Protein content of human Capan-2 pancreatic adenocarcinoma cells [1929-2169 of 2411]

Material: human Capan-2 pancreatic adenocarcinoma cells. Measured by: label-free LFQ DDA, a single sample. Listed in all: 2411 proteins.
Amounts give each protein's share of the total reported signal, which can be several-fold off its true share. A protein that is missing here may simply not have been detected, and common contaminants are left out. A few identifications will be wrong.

- PIH1D1 PIH1 domain-containing protein 1 [Q9NWS0] — 26 ppm
- CIRBP Cold-inducible RNA-binding protein [Q14011] — 26 ppm
- RTF2 Replication termination factor 2 [Q9BY42] — 26 ppm
- MRPL15 Large ribosomal subunit protein uL15m [Q9P015] — 25 ppm
- SIGIRR Single Ig IL-1-related receptor [Q6IA17] — 25 ppm
- RASA1 Ras GTPase-activating protein 1 [P20936] — 25 ppm
- CUL1 Cullin-1 [Q13616] — 25 ppm
- MRPS18B Small ribosomal subunit protein mS40 [Q9Y676] — 25 ppm
- RAB35 Ras-related protein Rab-35 [Q15286] — 25 ppm
- NUP88 Nuclear pore complex protein Nup88 [Q99567] — 25 ppm
- DHRS4 Dehydrogenase/reductase SDR family member 4 [Q9BTZ2] — 25 ppm
- LSM14A Protein LSM14 homolog A [Q8ND56] — 25 ppm
- MYBBP1A Myb-binding protein 1A [Q9BQG0] — 25 ppm
- ERLIN1 Erlin-1 [O75477] — 25 ppm
- ME2 NAD-dependent malic enzyme, mitochondrial [P23368] — 25 ppm
- NUMB Protein numb homolog [P49757] — 25 ppm
- PPP1CC Serine/threonine-protein phosphatase PP1-gamma catalytic subunit [P36873] — 25 ppm
- CASP3 Caspase-3 [P42574] — 25 ppm
- ATG3 Ubiquitin-like-conjugating enzyme ATG3 [Q9NT62] — 25 ppm
- ELF3 ETS-related transcription factor Elf-3 [P78545] — 25 ppm
- WDR5 WD repeat-containing protein 5 [P61964] — 25 ppm
- AP2S1 AP-2 complex subunit sigma [P53680] — 25 ppm
- MAP4K4 Mitogen-activated protein kinase kinase kinase kinase 4 [O95819] — 25 ppm
- GGH Gamma-glutamyl hydrolase [Q92820] — 25 ppm
- UFL1 E3 UFM1-protein ligase 1 [O94874] — 25 ppm
- AGFG1 Arf-GAP domain and FG repeat-containing protein 1 [P52594] — 25 ppm
- HSPA14 Heat shock 70 kDa protein 14 [Q0VDF9] — 25 ppm
- PDCD4 Programmed cell death protein 4 [Q53EL6] — 24 ppm
- CLNS1A Methylosome subunit pICln [P54105] — 24 ppm
- MAVS Mitochondrial antiviral-signaling protein [Q7Z434] — 24 ppm
- QNG1 Queuosine 5'-phosphate N-glycosylase/hydrolase [Q5T6V5] — 24 ppm
- DDX24 ATP-dependent RNA helicase DDX24 [Q9GZR7] — 24 ppm
- RNF20 E3 ubiquitin-protein ligase BRE1A [Q5VTR2] — 24 ppm
- GRWD1 Glutamate-rich WD repeat-containing protein 1 [Q9BQ67] — 24 ppm
- SARS2 Serine--tRNA ligase, mitochondrial [Q9NP81] — 24 ppm
- PSME3IP1 PSME3-interacting protein [Q9GZU8] — 24 ppm
- TTC9C Tetratricopeptide repeat protein 9C [Q8N5M4] — 24 ppm
- TAGLN Transgelin [Q01995] — 24 ppm
- SMARCC1 SWI/SNF complex subunit SMARCC1 [Q92922] — 24 ppm
- IDH3G Isocitrate dehydrogenase [NAD] subunit gamma, mitochondrial [P51553] — 24 ppm
- MTPAP Poly(A) RNA polymerase, mitochondrial [Q9NVV4] — 24 ppm
- RARRES1 Retinoic acid receptor responder protein 1 [P49788] — 24 ppm
- SEH1L Nucleoporin SEH1 [Q96EE3] — 24 ppm
- DCK Deoxycytidine kinase [P27707] — 24 ppm
- ACOX1 Peroxisomal acyl-coenzyme A oxidase 1 [Q15067] — 24 ppm
- NHSL3 NHS-like protein 3 [Q9P206] — 24 ppm
- PANK4 4'-phosphopantetheine phosphatase [Q9NVE7] — 24 ppm
- TGOLN2 Trans-Golgi network integral membrane protein 2 [O43493] — 24 ppm
- NUCKS1 Nuclear ubiquitous casein and cyclin-dependent kinase substrate 1 [Q9H1E3] — 24 ppm
- MAPK3 Mitogen-activated protein kinase 3 [P27361] — 24 ppm
- NCLN BOS complex subunit NCLN [Q969V3] — 24 ppm
- FTSJ3 pre-rRNA 2'-O-ribose RNA methyltransferase FTSJ3 [Q8IY81] — 24 ppm
- KIF4A/KIF4B Chromosome-associated kinesin KIF4A [O95239] — 24 ppm
- TAPBP Tapasin [O15533] — 24 ppm
- MRPL3 Large ribosomal subunit protein uL3m [P09001] — 24 ppm
- UBE3C Ubiquitin-protein ligase E3C [Q15386] — 23 ppm
- DNMT1 DNA (cytosine-5)-methyltransferase 1 [P26358] — 23 ppm
- MFAP1 Microfibrillar-associated protein 1 [P55081] — 23 ppm
- PTP4A2 Protein tyrosine phosphatase type IVA 2 [Q12974] — 23 ppm
- SLC30A1 Proton-coupled zinc antiporter SLC30A1 [Q9Y6M5] — 23 ppm
- EMC2 ER membrane protein complex subunit 2 [Q15006] — 23 ppm
- SMARCD2 SWI/SNF-related matrix-associated actin-dependent regulator of chromatin subfamily D member 2 [Q92925] — 23 ppm
- SYNJ2BP Synaptojanin-2-binding protein [P57105] — 23 ppm
- SREK1 Splicing regulatory glutamine/lysine-rich protein 1 [Q8WXA9] — 23 ppm
- UBE4A Ubiquitin conjugation factor E4 A [Q14139] — 23 ppm
- LARP4B La-related protein 4B [Q92615] — 23 ppm
- PFAS Phosphoribosylformylglycinamidine synthase [O15067] — 23 ppm
- TSNAX Translin-associated protein X [Q99598] — 23 ppm
- APOBEC3B DNA dC->dU-editing enzyme APOBEC-3B [Q9UH17] — 23 ppm
- ZC3H11A Zinc finger CCCH domain-containing protein 11A [O75152] — 23 ppm
- SMARCA1 SWI/SNF-related matrix-associated actin-dependent regulator of chromatin subfamily A member 1 [P28370] — 23 ppm
- TMEM43 Transmembrane protein 43 [Q9BTV4] — 23 ppm
- EIF2B2 Translation initiation factor eIF2B subunit beta [P49770] — 23 ppm
- AP3M1 AP-3 complex subunit mu-1 [Q9Y2T2] — 23 ppm
- CPT2 Carnitine O-palmitoyltransferase 2, mitochondrial [P23786] — 23 ppm
- TP53BP1 TP53-binding protein 1 [Q12888] — 23 ppm
- NUP54 Nucleoporin p54 [Q7Z3B4] — 23 ppm
- MPRIP Myosin phosphatase Rho-interacting protein [Q6WCQ1] — 23 ppm
- ARFGEF2 Brefeldin A-inhibited guanine nucleotide-exchange protein 2 [Q9Y6D5] — 23 ppm
- GPKOW G-patch domain and KOW motifs-containing protein [Q92917] — 22 ppm
- ABLIM1 Actin-binding LIM protein 1 [O14639] — 22 ppm
- DTX3L E3 ubiquitin-protein ligase DTX3L [Q8TDB6] — 22 ppm
- SCRIB Protein scribble homolog [Q14160] — 22 ppm
- RBMS2 RNA-binding motif, single-stranded-interacting protein 2 [Q15434] — 22 ppm
- CASP8 Caspase-8 [Q14790] — 22 ppm
- PCK2 Phosphoenolpyruvate carboxykinase [GTP], mitochondrial [Q16822] — 22 ppm
- GCA Grancalcin [P28676] — 22 ppm
- RABGAP1 Rab GTPase-activating protein 1 [Q9Y3P9] — 22 ppm
- RAP2B/RAP2A Ras-related protein Rap-2b [P61225] — 22 ppm
- GEMIN5 Gem-associated protein 5 [Q8TEQ6] — 22 ppm
- CPSF3 Cleavage and polyadenylation specificity factor subunit 3 [Q9UKF6] — 22 ppm
- MAP1S Microtubule-associated protein 1S [Q66K74] — 22 ppm
- SDF2 Stromal cell-derived factor 2 [Q99470] — 22 ppm
- MAP2K3 Dual specificity mitogen-activated protein kinase kinase 3 [P46734] — 22 ppm
- DNAAF5 Dynein axonemal assembly factor 5 [Q86Y56] — 22 ppm
- SEC63 Translocation protein SEC63 homolog [Q9UGP8] — 22 ppm
- MARK2 Serine/threonine-protein kinase MARK2 [Q7KZI7] — 22 ppm
- CYP51A1 Lanosterol 14-alpha demethylase [Q16850] — 22 ppm
- HSPA4L Heat shock 70 kDa protein 4L [O95757] — 22 ppm
- CASP7 Caspase-7 [P55210] — 22 ppm
- LLGL2 LLGL scribble cell polarity complex component 2 [Q6P1M3] — 22 ppm
- FNTA Protein farnesyltransferase/geranylgeranyltransferase type-1 subunit alpha [P49354] — 22 ppm
- RBM17 Splicing factor 45 [Q96I25] — 22 ppm
- EPS8L1 Epidermal growth factor receptor kinase substrate 8-like protein 1 [Q8TE68] — 22 ppm
- NUDT1 Oxidized purine nucleoside triphosphate hydrolase [P36639] — 22 ppm
- FLOT2 Flotillin-2 [Q14254] — 22 ppm
- USP47 Ubiquitin carboxyl-terminal hydrolase 47 [Q96K76] — 22 ppm
- CHMP5 Charged multivesicular body protein 5 [Q9NZZ3] — 21 ppm
- AFG3L2 Mitochondrial inner membrane m-AAA protease component AFG3L2 [Q9Y4W6] — 21 ppm
- CD44 CD44 antigen [P16070] — 21 ppm
- OXSR1 Serine/threonine-protein kinase OSR1 [O95747] — 21 ppm
- TRIP10 Cdc42-interacting protein 4 [Q15642] — 21 ppm
- CEBPZ CCAAT/enhancer-binding protein zeta [Q03701] — 21 ppm
- FKBP15 FK506-binding protein 15 [Q5T1M5] — 21 ppm
- UTP14A U3 small nucleolar RNA-associated protein 14 homolog A [Q9BVJ6] — 21 ppm
- SAMD9 Sterile alpha motif domain-containing protein 9 [Q5K651] — 21 ppm
- SIN3A Paired amphipathic helix protein Sin3a [Q96ST3] — 21 ppm
- MTX1 Metaxin-1 [Q13505] — 21 ppm
- MRPS9 Small ribosomal subunit protein uS9m [P82933] — 21 ppm
- PYCARD Apoptosis-associated speck-like protein containing a CARD [Q9ULZ3] — 21 ppm
- MRPL17 Large ribosomal subunit protein bL17m [Q9NRX2] — 21 ppm
- NUP35 Nucleoporin NUP35 [Q8NFH5] — 21 ppm
- RB1 Retinoblastoma-associated protein [P06400] — 21 ppm
- L2HGDH L-2-hydroxyglutarate dehydrogenase, mitochondrial [Q9H9P8] — 21 ppm
- MPST 3-mercaptopyruvate sulfurtransferase [P25325] — 21 ppm
- UBE2L6 Ubiquitin/ISG15-conjugating enzyme E2 L6 [O14933] — 21 ppm
- MEPCE 7SK snRNA methylphosphate capping enzyme [Q7L2J0] — 21 ppm
- EIF2B1 Translation initiation factor eIF2B subunit alpha [Q14232] — 21 ppm
- NUDT15 Nucleotide triphosphate diphosphatase NUDT15 [Q9NV35] — 21 ppm
- CD109 CD109 antigen [Q6YHK3] — 21 ppm
- DCTN3 Dynactin subunit 3 [O75935] — 21 ppm
- RDH13 Retinol dehydrogenase 13 [Q8NBN7] — 21 ppm
- PPP3R1 Calcineurin subunit B type 1 [P63098] — 21 ppm
- TNFAIP2 Tumor necrosis factor alpha-induced protein 2 [Q03169] — 21 ppm
- TRNT1 CCA tRNA nucleotidyltransferase 1, mitochondrial [Q96Q11] — 21 ppm
- GGPS1 Geranylgeranyl pyrophosphate synthase [O95749] — 21 ppm
- PUM1 Pumilio homolog 1 [Q14671] — 21 ppm
- GAPVD1 GTPase-activating protein and VPS9 domain-containing protein 1 [Q14C86] — 21 ppm
- HK2 Hexokinase-2 [P52789] — 21 ppm
- DDX50 ATP-dependent RNA helicase DDX50 [Q9BQ39] — 20 ppm
- EXOC3 Exocyst complex component 3 [O60645] — 20 ppm
- ADNP Activity-dependent neuroprotector homeobox protein [Q9H2P0] — 20 ppm
- CBL E3 ubiquitin-protein ligase CBL [P22681] — 20 ppm
- TRIM21 E3 ubiquitin-protein ligase TRIM21 [P19474] — 20 ppm
- CKS2 Cyclin-dependent kinases regulatory subunit 2 [P33552] — 20 ppm
- NUP153 Nuclear pore complex protein Nup153 [P49790] — 20 ppm
- CD58 Lymphocyte function-associated antigen 3 [P19256] — 20 ppm
- MRPL38 Large ribosomal subunit protein mL38 [Q96DV4] — 20 ppm
- CBFB Core-binding factor subunit beta [Q13951] — 20 ppm
- DUSP3 Dual specificity protein phosphatase 3 [P51452] — 20 ppm
- GOLGA5 Golgin subfamily A member 5 [Q8TBA6] — 20 ppm
- STRN Striatin [O43815] — 20 ppm
- MRPS23 Small ribosomal subunit protein mS23 [Q9Y3D9] — 20 ppm
- EXOC1 Exocyst complex component 1 [Q9NV70] — 20 ppm
- CIAO2B Cytosolic iron-sulfur assembly component 2B [Q9Y3D0] — 20 ppm
- RRP1B Ribosomal RNA processing protein 1 homolog B [Q14684] — 20 ppm
- HRAS GTPase HRas [P01112] — 20 ppm
- TMEM87A Transmembrane protein 87A [Q8NBN3] — 20 ppm
- PCID2 PCI domain-containing protein 2 [Q5JVF3] — 20 ppm
- ARFGAP1 ADP-ribosylation factor GTPase-activating protein 1 [Q8N6T3] — 20 ppm
- RNF214 RING finger protein 214 [Q8ND24] — 19 ppm
- LZTFL1 Leucine zipper transcription factor-like protein 1 [Q9NQ48] — 19 ppm
- MOGS Mannosyl-oligosaccharide glucosidase [Q13724] — 19 ppm
- RBX1 E3 ubiquitin-protein ligase RBX1 [P62877] — 19 ppm
- SPC24 Kinetochore protein Spc24 [Q8NBT2] — 19 ppm
- HMGB3 High mobility group protein B3 [O15347] — 19 ppm
- ISOC1 Isochorismatase domain-containing protein 1 [Q96CN7] — 19 ppm
- BABAM2 BRISC and BRCA1-A complex member 2 [Q9NXR7] — 19 ppm
- UBA5 Ubiquitin-like modifier-activating enzyme 5 [Q9GZZ9] — 19 ppm
- MVK Mevalonate kinase [Q03426] — 19 ppm
- MTHFD2 Bifunctional methylenetetrahydrofolate dehydrogenase/cyclohydrolase, mitochondrial [P13995] — 19 ppm
- HACD3 Very-long-chain (3R)-3-hydroxyacyl-CoA dehydratase 3 [Q9P035] — 19 ppm
- SNX9 Sorting nexin-9 [Q9Y5X1] — 19 ppm
- NR2C2AP Nuclear receptor 2C2-associated protein [Q86WQ0] — 19 ppm
- PKN2 Serine/threonine-protein kinase N2 [Q16513] — 19 ppm
- CDC42BPB Serine/threonine-protein kinase MRCK beta [Q9Y5S2] — 19 ppm
- GMDS GDP-mannose 4,6 dehydratase [O60547] — 19 ppm
- CLPTM1 Putative lipid scramblase CLPTM1 [O96005] — 19 ppm
- USP39 Ubiquitin carboxyl-terminal hydrolase 39 [Q53GS9] — 19 ppm
- ZPR1 Zinc finger protein ZPR1 [O75312] — 19 ppm
- MIPEP Mitochondrial intermediate peptidase [Q99797] — 19 ppm
- PSMG1 Proteasome assembly chaperone 1 [O95456] — 19 ppm
- BCAT2 Branched-chain-amino-acid aminotransferase, mitochondrial [O15382] — 19 ppm
- HMBS Porphobilinogen deaminase [P08397] — 19 ppm
- RBM22 Pre-mRNA-splicing factor RBM22 [Q9NW64] — 19 ppm
- ANKRD28 Serine/threonine-protein phosphatase 6 regulatory ankyrin repeat subunit A [O15084] — 18 ppm
- PPID Peptidyl-prolyl cis-trans isomerase D [Q08752] — 18 ppm
- NDUFA10 NADH dehydrogenase [ubiquinone] 1 alpha subcomplex subunit 10, mitochondrial [O95299] — 18 ppm
- STK26 Serine/threonine-protein kinase 26 [Q9P289] — 18 ppm
- MLPH Melanophilin [Q9BV36] — 18 ppm
- WASHC5 WASH complex subunit 5 [Q12768] — 18 ppm
- ELP1 Elongator complex protein 1 [O95163] — 18 ppm
- MRPL28 Large ribosomal subunit protein bL28m [Q13084] — 18 ppm
- ZC3H18 Zinc finger CCCH domain-containing protein 18 [Q86VM9] — 18 ppm
- ARHGAP18 Rho GTPase-activating protein 18 [Q8N392] — 18 ppm
- FAHD2A/FAHD2B Oxaloacetate tautomerase FAHD2A, mitochondrial [Q96GK7] — 18 ppm
- HMGCL Hydroxymethylglutaryl-CoA lyase, mitochondrial [P35914] — 18 ppm
- LAMA5 Laminin subunit alpha-5 [O15230] — 18 ppm
- MYH10 Myosin-10 [P35580] — 18 ppm
- IGF2R Cation-independent mannose-6-phosphate receptor [P11717] — 18 ppm
- KDM2A Lysine-specific demethylase 2A [Q9Y2K7] — 18 ppm
- ANXA9 Annexin A9 [O76027] — 18 ppm
- LARP7 La-related protein 7 [Q4G0J3] — 18 ppm
- SACM1L Phosphatidylinositol-3-phosphatase SAC1 [Q9NTJ5] — 18 ppm
- MAN2A1 Alpha-mannosidase 2 [Q16706] — 18 ppm
- TBL3 Transducin beta-like protein 3 [Q12788] — 18 ppm
- UROD Uroporphyrinogen decarboxylase [P06132] — 18 ppm
- NIFK MKI67 FHA domain-interacting nucleolar phosphoprotein [Q9BYG3] — 18 ppm
- NOL3 Nucleolar protein 3 [O60936] — 18 ppm
- ZMAT2 Zinc finger matrin-type protein 2 [Q96NC0] — 18 ppm
- MAD2L1 Mitotic spindle assembly checkpoint protein MAD2A [Q13257] — 18 ppm
- SMARCE1 SWI/SNF-related matrix-associated actin-dependent regulator of chromatin subfamily E member 1 [Q969G3] — 18 ppm
- MRPL19 Large ribosomal subunit protein bL19m [P49406] — 18 ppm
- AGL Glycogen debranching enzyme [P35573] — 18 ppm
- ITPK1 Inositol-tetrakisphosphate 1-kinase [Q13572] — 18 ppm
- DCP1A mRNA-decapping enzyme 1A [Q9NPI6] — 18 ppm
- BAG3 BAG family molecular chaperone regulator 3 [O95817] — 18 ppm
- FAS Tumor necrosis factor receptor superfamily member 6 [P25445] — 18 ppm
- PTGR1 Prostaglandin reductase 1 [Q14914] — 18 ppm
- ATP6V1H V-type proton ATPase subunit H [Q9UI12] — 18 ppm
- RAB5B Ras-related protein Rab-5B [P61020] — 18 ppm
- CUL3 Cullin-3 [Q13618] — 18 ppm
- HOOK1 Protein Hook homolog 1 [Q9UJC3] — 18 ppm
- SSH3 Protein phosphatase Slingshot homolog 3 [Q8TE77] — 17 ppm
- TSR1 Pre-rRNA-processing protein TSR1 homolog [Q2NL82] — 17 ppm
- DCTN4 Dynactin subunit 4 [Q9UJW0] — 17 ppm
- TSPAN15 Tetraspanin-15 [O95858] — 17 ppm
- CSK Tyrosine-protein kinase CSK [P41240] — 17 ppm
- UACA Uveal autoantigen with coiled-coil domains and ankyrin repeats [Q9BZF9] — 17 ppm
- KIF2C Kinesin-like protein KIF2C [Q99661] — 17 ppm
- STRN4 Striatin-4 [Q9NRL3] — 17 ppm
- NPLOC4 Nuclear protein localization protein 4 homolog [Q8TAT6] — 17 ppm
- PRPF31 U4/U6 small nuclear ribonucleoprotein Prp31 [Q8WWY3] — 17 ppm
- STRA6 Receptor for retinol uptake STRA6 [Q9BX79] — 17 ppm
- WDHD1 WD repeat and HMG-box DNA-binding protein 1 [O75717] — 17 ppm
- EXOSC9 Exosome complex component RRP45 [Q06265] — 17 ppm
- ITGB5 Integrin beta-5 [P18084] — 17 ppm
- KIAA1217 Sickle tail protein homolog [Q5T5P2] — 17 ppm
- NRBP1 Nuclear receptor-binding protein [Q9UHY1] — 17 ppm
- MAPK13 Mitogen-activated protein kinase 13 [O15264] — 17 ppm
- DNAJC10 DnaJ homolog subfamily C member 10 [Q8IXB1] — 17 ppm